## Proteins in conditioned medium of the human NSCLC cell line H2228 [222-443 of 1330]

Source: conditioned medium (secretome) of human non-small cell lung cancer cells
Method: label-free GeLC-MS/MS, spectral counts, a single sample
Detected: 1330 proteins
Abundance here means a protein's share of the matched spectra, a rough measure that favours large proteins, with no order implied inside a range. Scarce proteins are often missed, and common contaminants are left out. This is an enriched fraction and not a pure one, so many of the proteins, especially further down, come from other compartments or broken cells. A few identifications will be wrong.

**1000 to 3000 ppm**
CCDC80 [Q76M96]: usual location: secreted and extracellular space; CCT7 [Q99832]: usual location: cytoplasm; DARS1 [P14868]: usual location: cytoplasm and cytosol; DPYSL2 [Q16555]: usual location: cytoplasm and cytosol; EEF1D [P29692]: usual location: nucleus; EIF2S1 [P05198]: usual location: cytoplasm and stress granule; EIF3B [P55884]: usual location: cytoplasm and stress granule; G3BP1 [Q13283]: usual location: cytoplasm and cytosol; HSPD1 [P10809]: usual location: mitochondrion; KPNB1 [Q14974]: usual location: cytoplasm and nucleus; PDIA4 [P13667]: usual location: endoplasmic reticulum and melanosome; PPIB [P23284]: usual location: virion and endoplasmic reticulum; SFPQ [P23246]: usual location: nucleus and cytoplasm; SPINT1 [O43278]: usual location: secreted and cytoplasm; UGDH [O60701].

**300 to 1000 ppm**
ACAT2 [Q9BWD1]: usual location: cytoplasm and cytosol; ACO1 [P21399]: usual location: cytoplasm and cytosol; ACTR3 [P61158]: usual location: cytoplasm and cytoskeleton; AHCY [P23526]: usual location: cytoplasm and melanosome; AHNAK2 [Q8IVF2]: usual location: nucleus; AIMP1 [Q12904]: usual location: nucleus and cytoplasm; ALCAM [Q13740]: usual location: cell membrane and cell projection; ANP32A [P39687]: usual location: nucleus and cytoplasm; ANP32B [Q92688]: usual location: nucleus and cytoplasm; AP2B1 [P63010]: usual location: cell membrane and membrane; APEX1 [P27695]: usual location: nucleus and nucleolus; ARHGDIA [P52565]: usual location: cytoplasm; ARHGDIB [P52566]: usual location: cytoplasm and cytosol; ARPC2 [O15144]: usual location: cytoplasm and cytoskeleton.
ATP6AP2 [O75787]: usual location: endoplasmic reticulum and lysosome; AXL [P30530]: usual location: cell membrane; AZGP1 [P25311]: usual location: secreted; B2M [P61769]: usual location: secreted and cell surface; BLVRA [P53004]: usual location: cytoplasm and cytosol; BLVRB [P30043]: usual location: cytoplasm; BMP1 [P13497]: usual location: Golgi and secreted; CALM1 [P62158]; CALR [P27797]: usual location: endoplasmic reticulum and cytoplasm; CALU [O43852]: usual location: endoplasmic reticulum and Golgi; CAPG [P40121]: usual location: nucleus and cytoplasm; CAPZB [P47756]: usual location: cytoplasm and cytoskeleton; CBR1 [P16152]: usual location: cytoplasm; CCN1 [O00622]: usual location: secreted.
CCT4 [P50991]: usual location: cytoplasm and melanosome; CCT6A [P40227]: usual location: cytoplasm; CD44 [P16070]: usual location: cell membrane and cell projection; CFB [P00751]: usual location: secreted and cell surface; CFI [P05156]: usual location: secreted and extracellular space; CHI3L1 [P36222]: usual location: secreted and extracellular space; CKB [P12277]: usual location: cytoplasm and cytosol; CLIC1 [O00299]: usual location: nucleus and cytoplasm; CLIC4 [Q9Y696]: usual location: cytoplasm and cytoskeleton; CNBP [P62633]: usual location: nucleus and cytoplasm; CNN2 [Q99439]; COPA [P53621]: usual location: cytoplasm and Golgi; COTL1 [Q14019]: usual location: cytoplasm and cytoskeleton; CPD [O75976]: usual location: cell membrane.
CPVL [Q9H3G5]; CSE1L [P55060]: usual location: cytoplasm and nucleus; CST3 [P01034]: usual location: secreted; CST6 [Q15828]: usual location: secreted; CTNNA1 [P35221]: usual location: cytoplasm and cytoskeleton; CTSA [P10619]: usual location: lysosome; CTSB [P07858]: usual location: lysosome and melanosome; CTSL [P07711]: usual location: lysosome and apical cell membrane; CTSV [O60911]: usual location: lysosome; CTSZ [Q9UBR2]: usual location: lysosome; CTTN [Q14247]: usual location: cytoplasm and cytoskeleton; CYRIB [Q9NUQ9]: usual location: membrane and mitochondrion; DAG1 [Q14118]: usual location: secreted and extracellular space; DDX39B [Q13838]: usual location: nucleus and cytoplasm.
DHX9 [Q08211]: usual location: nucleus and nucleoplasm; DIAPH1 [O60610]: usual location: cell membrane and cell projection; DNMT1 [P26358]: usual location: nucleus; DSG2 [Q14126]: usual location: cell membrane and cell junction; DSTN [P60981]; DUT [P33316]: usual location: nucleus and mitochondrion; EEA1 [Q15075]: usual location: cytoplasm and early endosome membrane; EFHD2 [Q96C19]: usual location: membrane raft; EIF2S3 [P41091]: usual location: cytoplasm and cytosol; EIF3A [Q14152]: usual location: cytoplasm; EIF4G1 [Q04637]: usual location: cytoplasm and nucleus; EIF4H [Q15056]: usual location: cytoplasm and perinuclear region; EIF5A [P63241]: usual location: cytoplasm and nucleus; EPRS1 [P07814]: usual location: cytoplasm and cytosol.
ERO1A [Q96HE7]: usual location: endoplasmic reticulum and Golgi; ETF1 [P62495]: usual location: cytoplasm; FABP5 [Q01469]: usual location: cytoplasm and nucleus; FAH [P16930]; FDPS [P14324]: usual location: cytoplasm; GALNT2 [Q10471]: usual location: Golgi and secreted; GANAB [Q14697]: usual location: endoplasmic reticulum and Golgi; GART [P22102]; GCLC [P48506]; GCNT3 [O95395]: usual location: Golgi; GLG1 [Q92896]: usual location: Golgi and cytoplasm; GLUL [P15104]: usual location: cytoplasm and cytosol; GOT1 [P17174]: usual location: cytoplasm; GSR [P00390]: usual location: mitochondrion and cytoplasm.
GSTO1 [P78417]: usual location: cytoplasm and cytosol; GSTP1 [P09211]: usual location: cytoplasm and mitochondrion; HARS1 [P12081]: usual location: cytoplasm; HDGF [P51858]: usual location: nucleus and cytoplasm; HEXA [P06865]: usual location: lysosome; HK1 [P19367]: usual location: mitochondrion and cytoplasm; HMGB1 [P09429]: usual location: nucleus and chromosome; HNRNPA3 [P51991]: usual location: nucleus; HNRNPAB [Q99729]: usual location: nucleus and cytoplasm; HNRNPF [P52597]: usual location: nucleus and nucleoplasm; HNRNPL [P14866]: usual location: nucleus and nucleoplasm; HPRT1 [P00492]: usual location: cytoplasm; HSPA13 [P48723]: usual location: microsome and endoplasmic reticulum; HSPB1 [P04792]: usual location: cytoplasm and nucleus.
IDH1 [O75874]: usual location: cytoplasm and cytosol; IDI1 [Q13907]: usual location: peroxisome; IGFBP4 [P22692]: usual location: secreted; IGFBP6 [P24592]: usual location: secreted; IPO7 [O95373]: usual location: cytoplasm and nucleus; LAP3 [P28838]: usual location: cytoplasm; LCN2 [P80188]: usual location: secreted and cytoplasmic granule lumen; LCP1 [P13796]: usual location: cytoplasm and cytoskeleton; LDLR [P01130]: usual location: cell membrane and membrane; LGALS1 [P09382]: usual location: secreted and extracellular space; LGMN [Q99538]: usual location: lysosome; LMNB1 [P20700]: usual location: nucleus; MAPRE1 [Q15691]: usual location: cytoplasm and cytoskeleton; MAT2A [P31153].
MATN2 [O00339]: usual location: secreted; MDH1 [P40925]: usual location: cytoplasm and cytosol; ME1 [P48163]: usual location: cytoplasm; MFGE8 [Q08431]: usual location: membrane and secreted; MMP10 [P09238]: usual location: secreted and extracellular space; MMP2 [P08253]: usual location: secreted and extracellular space; MSLN [Q13421]: usual location: cell membrane and Golgi; MUC1 [P15941]: usual location: apical cell membrane and secreted; MUC16 [Q8WXI7]: usual location: cell membrane and secreted; MUC5B [Q9HC84]: usual location: secreted; MVP [Q14764]: usual location: cytoplasm and nucleus; NACA [Q13765]: usual location: cytoplasm and nucleus; NASP [P49321]: usual location: cytoplasm and nucleus; NIBAN2 [Q96TA1]: usual location: cytoplasm and cytosol.
NRDC [O43847]: usual location: mitochondrion and cell projection; NT5E [P21589]: usual location: cell membrane; NUCB1 [Q02818]: usual location: Golgi and cytoplasm; NUDC [Q9Y266]: usual location: cytoplasm and cytoskeleton; NUDT5 [Q9UKK9]: usual location: nucleus; OTUB1 [Q96FW1]: usual location: cytoplasm; PAICS [P22234]; PARK7 [Q99497]: usual location: cell membrane and cytoplasm; PARP1 [P09874]: usual location: chromosome and nucleus; PCNA [P12004]: usual location: nucleus; PDCD6IP [Q8WUM4]: usual location: cytoplasm and cytosol; PDXK [O00764]: usual location: cytoplasm and cytosol; PEBP1 [P30086]: usual location: cytoplasm; PGM1 [P36871]: usual location: cytoplasm.
PLOD3 [O60568]: usual location: rough endoplasmic reticulum and endoplasmic reticulum; PPP1CA [P62136]: usual location: cytoplasm and nucleus; PPP2R1A [P30153]: usual location: cytoplasm and nucleus; PPT1 [P50897]: usual location: lysosome and secreted; PRDX4 [Q13162]: usual location: cytoplasm and endoplasmic reticulum; PROCR [Q9UNN8]: usual location: membrane; PRSS23 [O95084]: usual location: secreted; PSAT1 [Q9Y617]; PSMA1 [P25786]: usual location: cytoplasm and nucleus; PSMA3 [P25788]: usual location: cytoplasm and nucleus; PSMA4 [P25789]: usual location: cytoplasm and nucleus; PSMA5 [P28066]: usual location: cytoplasm and nucleus; PSMB1 [P20618]: usual location: cytoplasm and nucleus; PSMB2 [P49721]: usual location: cytoplasm and nucleus.
PSMB3 [P49720]: usual location: cytoplasm and nucleus; PSMB5 [P28074]: usual location: cytoplasm and nucleus; PSMB8 [P28062]: usual location: cytoplasm and nucleus; PSMD11 [O00231]: usual location: nucleus and cytoplasm; PSMD2 [Q13200]; PSMD3 [O43242]; PSME1 [Q06323]; PTGES3 [Q15185]: usual location: cytoplasm; RACK1 [P63244]: usual location: cell membrane and cytoplasm; RARS1 [P54136]: usual location: cytoplasm and cytosol; RNH1 [P13489]: usual location: cytoplasm and nucleus; RPL10A [P62906]: usual location: cytoplasm; RPS12 [P25398]: usual location: cytoplasm and nucleus; RPS3 [P23396]: usual location: cytoplasm and nucleus.
RPSA [P08865]: usual location: cell membrane and cytoplasm; S100A11 [P31949]: usual location: cytoplasm and nucleus; S100A6 [P06703]: usual location: nucleus and cytoplasm; SDF4 [Q9BRK5]: usual location: Golgi and cytoplasm; SEPTIN2 [Q15019]: usual location: cytoplasm and cytoskeleton; SERPINB1 [P30740]: usual location: secreted and cytoplasm; SERPINB6 [P35237]: usual location: cytoplasm; SERPINE1 [P05121]: usual location: secreted; SERPINE2 [P07093]: usual location: secreted and extracellular space; SERPINF1 [P36955]: usual location: secreted and melanosome; SET [Q01105]: usual location: cytoplasm and cytosol; SF3B3 [Q15393]: usual location: nucleus; SLPI [P03973]: usual location: secreted; SSB [P05455]: usual location: nucleus.
STMN1 [P16949]: usual location: cytoplasm and cytoskeleton; STRAP [Q9Y3F4]: usual location: cytoplasm and nucleus; SYNCRIP [O60506]: usual location: cytoplasm and microsome; TAGLN [Q01995]: usual location: cytoplasm; TARS1 [P26639]: usual location: cytoplasm; TIMP1 [P01033]: usual location: secreted; TP53I3 [Q53FA7]; TPP1 [O14773]: usual location: lysosome and melanosome; TPT1 [P13693]: usual location: cytoplasm; TSN [Q15631]: usual location: cytoplasm and nucleus; TUBB [P07437]: usual location: cytoplasm and cytoskeleton; TXN [P10599]: usual location: nucleus and cytoplasm; TXNDC5 [Q8NBS9]: usual location: endoplasmic reticulum; UBE2I [P63279]: usual location: nucleus and cytoplasm.
UBE2L3 [P68036]: usual location: nucleus and cytoplasm; UBE2N [P61088]: usual location: nucleus and cytoplasm; UGGT1 [Q9NYU2]: usual location: endoplasmic reticulum; VCAN [P13611]: usual location: secreted and extracellular space; VGF [O15240]: usual location: secreted and cytoplasmic vesicle; XPO1 [O14980]: usual location: cytoplasm and nucleus; XRCC5 [P13010]: usual location: nucleus and nucleolus; XRCC6 [P12956]: usual location: nucleus and chromosome; YWHAG [P61981]: usual location: cytoplasm and cytosol; YWHAH [Q04917]; YWHAQ [P27348]: usual location: cytoplasm.